Arabidopsis thaliana NADH--cytochrome b5 reductase 1 (CBR1)

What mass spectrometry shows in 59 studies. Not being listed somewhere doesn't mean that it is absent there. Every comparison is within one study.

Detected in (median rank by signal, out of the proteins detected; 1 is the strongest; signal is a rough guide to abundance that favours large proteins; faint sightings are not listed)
* dry seed	no. 230 of 2800 (1 study)
* seed	no. 420 of 7800 (1 study)
* root	no. 800 of 5700 (6 studies, 530 to 1000)
* leaf epidermis (Arabidopsis thaliana with Fusarium graminearum)	no. 850 of 3600 (1 study)
* whole plant	no. 1100 of 4600 (5 studies, 880 to 2000)
* embryo	no. 720 of 1900 (1 study)
* rosette	no. 1100 of 3800 (3 studies, 370 to 1600)
* leaf	no. 880 of 2600 (9 studies, middle half 810 to 1100)
* cell suspension culture	no. 1300 of 4800 (1 study)
* seedling	no. 1100 of 3800 (21 studies, middle half 880 to 1400)
* leaf epidermis	no. 1100 of 3700 (1 study)
* shoot	no. 1400 of 4400 (5 studies, 580 to 1900)
* cultured cells	no. 1700 of 3500 (3 studies, 1700 to 2200)
* mature pollen	no. 1900 of 3700 (1 study)
* seedling (Arabidopsis thaliana with Actinacidiphila bryophytorum)	no. 1500 of 2400 (1 study)
* seedling (Arabidopsis thaliana with Actinacidiphila cocklensis)	no. 1600 of 2400 (1 study)

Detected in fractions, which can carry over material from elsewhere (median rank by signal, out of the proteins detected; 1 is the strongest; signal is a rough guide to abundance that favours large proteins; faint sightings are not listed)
* root, plasma membrane	no. 210 of 4800 (1 study)
* chloroplasts	no. 630 of 3700 (1 study)
* seed, polysomes	no. 900 of 5300 (1 study)
* shoot, thylakoids	no. 680 of 2600 (1 study)
* inflorescence, nuclei-enriched extract	no. 890 of 3200 (1 study)
* seed, monosomes	no. 1700 of 6300 (1 study)

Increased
* Cvi-0 vs Col-0, imbibed seeds, monosomal fraction — seeds of Arabidopsis thaliana accession Cvi-0 vs seeds of Arabidopsis thaliana accession Col-0 — 2.1-fold (n=3)
* carbon starvation vs control with carbon, in atg5 knockout — Arabidopsis thaliana plants — 1.9-fold (n=4)

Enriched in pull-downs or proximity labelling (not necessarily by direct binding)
* SWP73B-YFP pull-down vs YFP-only control — anti-GFP pull-downs from three-week-old Arabidopsis thaliana plants — 4.5-fold (n=6)

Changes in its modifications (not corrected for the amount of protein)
* K182 ubiquitination (K-ε-GG) (Q9ZNT1): dexamethasone (10 µM, 6 h, VND7 induction) vs mock, in VND7-VP16-GR line — 10-day-old Arabidopsis thaliana seedlings — 2.4-fold higher (n=4)
* K184 ubiquitination (K-ε-GG) (Q9ZNT1): dexamethasone (10 µM, 6 h, VND7 induction) vs mock, in VND7-VP16-GR line — 10-day-old Arabidopsis thaliana seedlings — 2.9-fold higher (n=4)
* K98 ubiquitination (K-ε-GG) (Q9ZNT1): dexamethasone (10 µM, 6 h, VND7 induction) vs mock, in VND7-VP16-GR line — 10-day-old Arabidopsis thaliana seedlings — 1.8-fold higher (n=4)